## Proteins in extracellular vesicles from the human SU-DHL-4 lymphoma cell line [1-219 of 2194]

Extracellular vesicles were isolated by size-exclusion chromatography from the culture of SU-DHL-4, a human diffuse large B-cell lymphoma line of germinal-centre B-cell type. Vesicles carry membrane and cytoplasmic proteins of the cell that released them.

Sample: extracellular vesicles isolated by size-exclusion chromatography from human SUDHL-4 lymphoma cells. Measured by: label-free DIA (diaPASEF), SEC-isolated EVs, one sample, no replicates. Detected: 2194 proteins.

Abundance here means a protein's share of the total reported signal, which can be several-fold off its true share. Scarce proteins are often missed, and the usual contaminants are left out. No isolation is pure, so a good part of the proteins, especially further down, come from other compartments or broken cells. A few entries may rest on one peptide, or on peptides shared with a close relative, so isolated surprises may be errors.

1. ACTB, Actin, cytoplasmic 1 [P60709] [41000 ppm]
2. ENO1, Alpha-enolase [P06733] [33000 ppm]
3. CFL1, Cofilin-1 [P23528] [32000 ppm]
4. NCK1, SH2/SH3 adapter protein NCK1 [P16333] [24000 ppm]
5. TUBB4B, Tubulin beta-4B chain [P68371] [16000 ppm]
6. HSP90AB2P, Putative heat shock protein HSP 90-beta 2 [Q58FF8] [12000 ppm]
7. SLC3A2, Amino acid transporter heavy chain SLC3A2 [P08195] [12000 ppm]
8. HSP90AA1, Heat shock protein HSP 90-alpha [P07900] [11000 ppm]
9. MSN, Moesin [P26038] [11000 ppm]
10. TUBA1B, Tubulin alpha-1B chain [P68363] [11000 ppm]
11. TPI1, Triosephosphate isomerase [P60174] [11000 ppm]
12. HLA-DRA, HLA class II histocompatibility antigen, DR alpha chain [P01903] [11000 ppm]
13. LARP1, La-related protein 1 [Q6PKG0] [11000 ppm]
14. SNRPE, Small nuclear ribonucleoprotein E [P62304] [7600 ppm]
15. B2M, Beta-2-microglobulin [P61769] [7300 ppm]
16. HSPA8, Heat shock cognate 71 kDa protein [P11142] [7100 ppm]
17. PKM, Pyruvate kinase PKM [P14618] [6500 ppm]
18. GAPDH, Glyceraldehyde-3-phosphate dehydrogenase [P04406] [6300 ppm]
19. RPL24, Large ribosomal subunit protein eL24 [P83731] [6200 ppm]
20. EEF2, Elongation factor 2 [P13639] [6200 ppm]
21. THBS1, Thrombospondin-1 [P07996] [5600 ppm]
22. GLOD4, Glyoxalase domain-containing protein 4 [Q9HC38] [5400 ppm]
23. GNB1, Guanine nucleotide-binding protein G(I)/G(S)/G(T) subunit beta-1 [P62873] [5100 ppm]
24. CD37, Leukocyte antigen CD37 [P11049] [5000 ppm]
25. RPS17, Small ribosomal subunit protein eS17 [P08708] [4900 ppm]
26. CD79A, B-cell antigen receptor complex-associated protein alpha chain [P11912] [4700 ppm]
27. RAP1B, Ras-related protein Rap-1b [P61224] [4500 ppm]
28. PRDX1, Peroxiredoxin-1 [Q06830] [4500 ppm]
29. TCP1, T-complex protein 1 subunit alpha [P17987] [4400 ppm]
30. ARHGDIB, Rho GDP-dissociation inhibitor 2 [P52566] [4300 ppm]
31. CLTC, Clathrin heavy chain 1 [Q00610] [4200 ppm]
32. H4C1, Histone H4 [P62805] [4200 ppm]
33. PGK1, Phosphoglycerate kinase 1 [P00558] [3900 ppm]
34. GSTP1, Glutathione S-transferase P [P09211] [3900 ppm]
35. PFN1, Profilin-1 [P07737] [3800 ppm]
36. ANXA6, Annexin A6 [P08133] [3800 ppm]
37. EEF1A1, Elongation factor 1-alpha 1 [P68104] [3700 ppm]
38. GNB2, Guanine nucleotide-binding protein G(I)/G(S)/G(T) subunit beta-2 [P62879] [3700 ppm]
39. RAN, GTP-binding nuclear protein Ran [P62826] [3700 ppm]
40. UVRAG, UV radiation resistance-associated gene protein [Q9P2Y5] [3300 ppm]
41. HSPE1, 10 kDa heat shock protein, mitochondrial [P61604] [3300 ppm]
42. SRSF3, Serine/arginine-rich splicing factor 3 [P84103] [3200 ppm]
43. YWHAZ, 14-3-3 protein zeta/delta [P63104] [3100 ppm]
44. GCHFR, GTP cyclohydrolase 1 feedback regulatory protein [P30047] [3100 ppm]
45. FASN, Fatty acid synthase [P49327] [3000 ppm]
46. CYRIB, CYFIP-related Rac1 interactor B [Q9NUQ9] [2900 ppm]
47. H2AC4/H2AC25/H2AC6, Histone H2A type 1-B/E [P04908] [2900 ppm]
48. ACTN4, Alpha-actinin-4 [O43707] [2700 ppm]
49. SERPINB9, Serpin B9 [P50453] [2700 ppm]
50. MME, Neprilysin [P08473] [2600 ppm]
51. PGAM1, Phosphoglycerate mutase 1 [P18669] [2400 ppm]
52. CCT3, T-complex protein 1 subunit gamma [P49368] [2400 ppm]
53. SLC4A7, Sodium bicarbonate cotransporter 3 [Q9Y6M7] [2400 ppm]
54. EIF3I, Eukaryotic translation initiation factor 3 subunit I [Q13347] [2400 ppm]
55. GDI2, Rab GDP dissociation inhibitor beta [P50395] [2400 ppm]
56. PRDX5, Peroxiredoxin-5, mitochondrial [P30044] [2400 ppm]
57. LYN, Tyrosine-protein kinase Lyn [P07948] [2300 ppm]
58. EEF1G, Elongation factor 1-gamma [P26641] [2300 ppm]
59. PPP1R16B, Protein phosphatase 1 regulatory inhibitor subunit 16B [Q96T49] [2200 ppm]
60. MS4A1, B-lymphocyte antigen CD20 [P11836] [2200 ppm]
61. SLC2A5, Solute carrier family 2, facilitated glucose transporter member 5 [P22732] [2200 ppm]
62. UBA1, Ubiquitin-like modifier-activating enzyme 1 [P22314] [2200 ppm]
63. TUBB8, Tubulin beta-8 chain [Q3ZCM7] [2100 ppm]
64. HSP90AB1, Heat shock protein HSP 90-beta [P08238] [2100 ppm]
65. SOD1, Superoxide dismutase [Cu-Zn] [P00441] [2100 ppm]
66. S100A14, Protein S100-A14 [Q9HCY8] [2100 ppm]
67. H2AC11/H2AC7/H2AC12/…, Histone H2A type 1 [P0C0S8] [2100 ppm]
68. MYH9, Myosin-9 [P35579] [2000 ppm]
69. LAP3, Cytosol aminopeptidase [P28838] [2000 ppm]
70. KDM3A, Lysine-specific demethylase 3A [Q9Y4C1] [2000 ppm]
71. H2BC11/H2BC17/H2BC3/…, Histone H2B type 1-J [P06899] [2000 ppm]
72. ICAM3, Intercellular adhesion molecule 3 [P32942] [2000 ppm]
73. PAICS, Bifunctional phosphoribosylaminoimidazole carboxylase/phosphoribosylaminoimidazole succinocarboxamide synthetase [P22234] [1900 ppm]
74. CCT4, T-complex protein 1 subunit delta [P50991] [1900 ppm]
75. RHOG, Rho-related GTP-binding protein RhoG [P84095] [1900 ppm]
76. RAB7A, Ras-related protein Rab-7a [P51149] [1900 ppm]
77. CLIC4, Chloride intracellular channel protein 4 [Q9Y696] [1900 ppm]
78. SLC1A4, Neutral amino acid transporter A [P43007] [1900 ppm]
79. COTL1, Coactosin-like protein [Q14019] [1900 ppm]
80. HLA-DRB1, HLA class II histocompatibility antigen, DRB1 beta chain [P01911] [1900 ppm]
81. PPP2CB/PPP2CA, Serine/threonine-protein phosphatase 2A catalytic subunit beta isoform [P62714] [1800 ppm]
82. EIF3A, Eukaryotic translation initiation factor 3 subunit A [Q14152] [1800 ppm]
83. ATP10D, Phospholipid-transporting ATPase VD [Q9P241] [1800 ppm]
84. LDHA, L-lactate dehydrogenase A chain [P00338] [1800 ppm]
85. PEBP1, Phosphatidylethanolamine-binding protein 1 [P30086] [1800 ppm]
86. ACSL4, Long-chain-fatty-acid--CoA ligase 4 [O60488] [1700 ppm]
87. GARS1, Glycine--tRNA ligase [P41250] [1700 ppm]
88. SRI, Sorcin [P30626] [1700 ppm]
89. SH3BGRL3, SH3 domain-binding glutamic acid-rich-like protein 3 [Q9H299] [1700 ppm]
90. NME2, Nucleoside diphosphate kinase B [P22392] [1700 ppm]
91. CENPN, Centromere protein N [Q96H22] [1700 ppm]
92. LCK, Tyrosine-protein kinase Lck [P06239] [1700 ppm]
93. LCP1, Plastin-2 [P13796] [1700 ppm]
94. EZR, Ezrin [P15311] [1700 ppm]
95. ACTR3, Actin-related protein 3 [P61158] [1700 ppm]
96. RPL4, Large ribosomal subunit protein uL4 [P36578] [1700 ppm]
97. GPI, Glucose-6-phosphate isomerase [P06744] [1700 ppm]
98. HLA-DQB1, HLA class II histocompatibility antigen, DQ beta 1 chain [P01920] [1700 ppm]
99. NUTF2, Nuclear transport factor 2 [P61970] [1700 ppm]
100. CCT8, T-complex protein 1 subunit theta [P50990] [1600 ppm]
101. PSMA2, Proteasome subunit alpha type-2 [P25787] [1600 ppm]
102. ANP32A, Acidic leucine-rich nuclear phosphoprotein 32 family member A [P39687] [1600 ppm]
103. SH3PXD2A, SH3 and PX domain-containing protein 2A [Q5TCZ1] [1600 ppm]
104. EHD3, EH domain-containing protein 3 [Q9NZN3] [1600 ppm]
105. EIF4A1, Eukaryotic initiation factor 4A-I [P60842] [1600 ppm]
106. TLN1, Talin-1 [Q9Y490] [1600 ppm]
107. LAT2, Linker for activation of T-cells family member 2 [Q9GZY6] [1600 ppm]
108. NARS1, Asparagine--tRNA ligase, cytoplasmic [O43776] [1500 ppm]
109. CCT2, T-complex protein 1 subunit beta [P78371] [1500 ppm]
110. ATP2C1, Calcium-transporting ATPase type 2C member 1 [P98194] [1500 ppm]
111. PRDX6, Peroxiredoxin-6 [P30041] [1500 ppm]
112. RPL28, Large ribosomal subunit protein eL28 [P46779] [1500 ppm]
113. CLIC1, Chloride intracellular channel protein 1 [O00299] [1500 ppm]
114. RPLP0, Large ribosomal subunit protein uL10 [P05388] [1500 ppm]
115. TUBA1C, Tubulin alpha-1C chain [Q9BQE3] [1500 ppm]
116. EHD4, EH domain-containing protein 4 [Q9H223] [1500 ppm]
117. LGALS7, Galectin-7 [P47929] [1500 ppm]
118. PAFAH1B2, Platelet-activating factor acetylhydrolase IB subunit alpha2 [P68402] [1500 ppm]
119. PLCG2, 1-phosphatidylinositol 4,5-bisphosphate phosphodiesterase gamma-2 [P16885] [1500 ppm]
120. RPS24, Small ribosomal subunit protein eS24 [P62847] [1400 ppm]
121. STX4, Syntaxin-4 [Q12846] [1400 ppm]
122. RPS19, Small ribosomal subunit protein eS19 [P39019] [1400 ppm]
123. ACLY, ATP-citrate synthase [P53396] [1400 ppm]
124. SLC1A5, Neutral amino acid transporter B(0) [Q15758] [1400 ppm]
125. LSP1, Lymphocyte-specific protein 1 [P33241] [1400 ppm]
126. TUBA4A, Tubulin alpha-4A chain [P68366] [1400 ppm]
127. DHPS, Deoxyhypusine synthase [P49366] [1400 ppm]
128. ATIC, Bifunctional purine biosynthesis protein ATIC [P31939] [1400 ppm]
129. FERMT3, Fermitin family homolog 3 [Q86UX7] [1300 ppm]
130. H2AZ1/H2AZ2, Histone H2A.Z [P0C0S5] [1300 ppm]
131. FDPS, Farnesyl pyrophosphate synthase [P14324] [1300 ppm]
132. PRG4, Proteoglycan 4 [Q92954] [1300 ppm]
133. ANXA11, Annexin A11 [P50995] [1300 ppm]
134. GOLGA7, Golgin subfamily A member 7 [Q7Z5G4] [1200 ppm]
135. VAMP8, Vesicle-associated membrane protein 8 [Q9BV40] [1200 ppm]
136. AIMP2, Aminoacyl tRNA synthase complex-interacting multifunctional protein 2 [Q13155] [1200 ppm]
137. EHD1, EH domain-containing protein 1 [Q9H4M9] [1200 ppm]
138. COL9A3, Collagen alpha-3(IX) chain [Q14050] [1200 ppm]
139. TPP2, Tripeptidyl-peptidase 2 [P29144] [1200 ppm]
140. HSPH1, Heat shock protein 105 kDa [Q92598] [1200 ppm]
141. BZW1, eIF5-mimic protein 2 [Q7L1Q6] [1200 ppm]
142. DYNC1H1, Cytoplasmic dynein 1 heavy chain 1 [Q14204] [1200 ppm]
143. DNAAF10, Dynein axonemal assembly factor 10 [Q96MX6] [1200 ppm]
144. RPS2, Small ribosomal subunit protein uS5 [P15880] [1200 ppm]
145. RAB5B, Ras-related protein Rab-5B [P61020] [1200 ppm]
146. HLA-DPB1, HLA class II histocompatibility antigen, DP beta 1 chain [P04440] [1200 ppm]
147. PPP2R5D, Serine/threonine-protein phosphatase 2A 56 kDa regulatory subunit delta isoform [Q14738] [1200 ppm]
148. USP16, Ubiquitin carboxyl-terminal hydrolase 16 [Q9Y5T5] [1200 ppm]
149. S100A11, Protein S100-A11 [P31949] [1200 ppm]
150. MTPN, Myotrophin [P58546] [1100 ppm]
151. SLC29A1, Equilibrative nucleoside transporter 1 [Q99808] [1100 ppm]
152. AK2, Adenylate kinase 2, mitochondrial [P54819] [1100 ppm]
153. RPS7, Small ribosomal subunit protein eS7 [P62081] [1100 ppm]
154. PDCD6, Programmed cell death protein 6 [O75340] [1100 ppm]
155. UBE2D1/UBE2D3/UBE2D2/…, Ubiquitin-conjugating enzyme E2 D1 [P51668] [1100 ppm]
156. XRCC6, X-ray repair cross-complementing protein 6 [P12956] [1100 ppm]
157. PPP6R3, Serine/threonine-protein phosphatase 6 regulatory subunit 3 [Q5H9R7] [1100 ppm]
158. HAS1, Hyaluronan synthase 1 [Q92839] [1100 ppm]
159. HSPA4, Heat shock 70 kDa protein 4 [P34932] [1000 ppm]
160. RAB35, Ras-related protein Rab-35 [Q15286] [1000 ppm]
161. ARF1, ADP-ribosylation factor 1 [P84077] [1000 ppm]
162. DSP, Desmoplakin [P15924] [1000 ppm]
163. ZBTB32, Zinc finger and BTB domain-containing protein 32 [Q9Y2Y4] [1000 ppm]
164. LRP1, Prolow-density lipoprotein receptor-related protein 1 [Q07954] [1000 ppm]
165. TFRC, Transferrin receptor protein 1 [P02786] [1000 ppm]
166. CNDP2, Cytosolic non-specific dipeptidase [Q96KP4] [990 ppm]
167. HPRT1, Hypoxanthine-guanine phosphoribosyltransferase [P00492] [980 ppm]
168. DRG2, Developmentally-regulated GTP-binding protein 2 [P55039] [980 ppm]
169. RAP2B, Ras-related protein Rap-2b [P61225] [970 ppm]
170. RAB2A, Ras-related protein Rab-2A [P61019] [970 ppm]
171. TOP1, DNA topoisomerase 1 [P11387] [970 ppm]
172. PSMD2, 26S proteasome non-ATPase regulatory subunit 2 [Q13200] [970 ppm]
173. COL6A3, Collagen alpha-3(VI) chain [P12111] [970 ppm]
174. PRDX2, Peroxiredoxin-2 [P32119] [960 ppm]
175. TAGLN2, Transgelin-2 [P37802] [960 ppm]
176. PSMB2, Proteasome subunit beta type-2 [P49721] [950 ppm]
177. CCT5, T-complex protein 1 subunit epsilon [P48643] [950 ppm]
178. WDR48, WD repeat-containing protein 48 [Q8TAF3] [950 ppm]
179. PBDC1, Protein PBDC1 [Q9BVG4] [950 ppm]
180. SND1, Staphylococcal nuclease domain-containing protein 1 [Q7KZF4] [950 ppm]
181. ASNS, Asparagine synthetase [glutamine-hydrolyzing] [P08243] [950 ppm]
182. ATP1B3, Sodium/potassium-transporting ATPase subunit beta-3 [P54709] [940 ppm]
183. MDM2, E3 ubiquitin-protein ligase Mdm2 [Q00987] [940 ppm]
184. PARP1, Poly [ADP-ribose] polymerase 1 [P09874] [940 ppm]
185. ARF6, ADP-ribosylation factor 6 [P62330] [930 ppm]
186. MTHFD1, C-1-tetrahydrofolate synthase, cytoplasmic [P11586] [930 ppm]
187. CAND1, Cullin-associated NEDD8-dissociated protein 1 [Q86VP6] [920 ppm]
188. GNPDA1, Glucosamine-6-phosphate deaminase 1 [P46926] [920 ppm]
189. ATP5F1B, ATP synthase F(1) complex subunit beta, mitochondrial [P06576] [910 ppm]
190. AKR7A2, Aflatoxin B1 aldehyde reductase member 2 [O43488] [900 ppm]
191. ECM1, Extracellular matrix protein 1 [Q16610] [900 ppm]
192. RPS8, Small ribosomal subunit protein eS8 [P62241] [900 ppm]
193. MAPRE1, Microtubule-associated protein RP/EB family member 1 [Q15691] [900 ppm]
194. VCP, Transitional endoplasmic reticulum ATPase [P55072] [890 ppm]
195. CAP1, Adenylyl cyclase-associated protein 1 [Q01518] [890 ppm]
196. ACTR2, Actin-related protein 2 [P61160] [890 ppm]
197. PDCD2L, Programmed cell death protein 2-like [Q9BRP1] [880 ppm]
198. TKT, Transketolase [P29401] [880 ppm]
199. LAMC1, Laminin subunit gamma-1 [P11047] [870 ppm]
200. DNM2, Dynamin-2 [P50570] [870 ppm]
201. RPSA, Small ribosomal subunit protein uS2 [P08865] [870 ppm]
202. RPL9, Large ribosomal subunit protein uL6 [P32969] [860 ppm]
203. CDC37, Hsp90 co-chaperone Cdc37 [Q16543] [860 ppm]
204. ARPC5, Actin-related protein 2/3 complex subunit 5 [O15511] [860 ppm]
205. ALDOA, Fructose-bisphosphate aldolase A [P04075] [860 ppm]
206. ACTC1/ACTA1, Actin, alpha cardiac muscle 1 [P68032] [850 ppm]
207. FABP5, Fatty acid-binding protein 5 [Q01469] [840 ppm]
208. DBI, Acyl-CoA-binding protein [P07108] [840 ppm]
209. RUVBL1, RuvB-like 1 [Q9Y265] [840 ppm]
210. RPS4X, Small ribosomal subunit protein eS4, X isoform [P62701] [840 ppm]
211. MACROH2A1, Core histone macro-H2A.1 [O75367] [840 ppm]
212. SLC16A1, Monocarboxylate transporter 1 [P53985] [840 ppm]
213. CPNE1, Copine-1 [Q99829] [840 ppm]
214. ARPC2, Actin-related protein 2/3 complex subunit 2 [O15144] [840 ppm]
215. CSNK2A1/CSNK2A3, Casein kinase II subunit alpha [P68400] [830 ppm]
216. CYFIP2, Cytoplasmic FMR1-interacting protein 2 [Q96F07] [830 ppm]
217. SLC2A3/SLC2A14, Solute carrier family 2, facilitated glucose transporter member 3 [P11169] [830 ppm]
218. SEPTIN7, Septin-7 [Q16181] [820 ppm]
219. ICOSLG, ICOS ligand [O75144] [820 ppm]

Actin, cofilin, tubulins and glycolytic enzymes dominate, alongside B-cell surface proteins CD37, CD79A and HLA-DRA.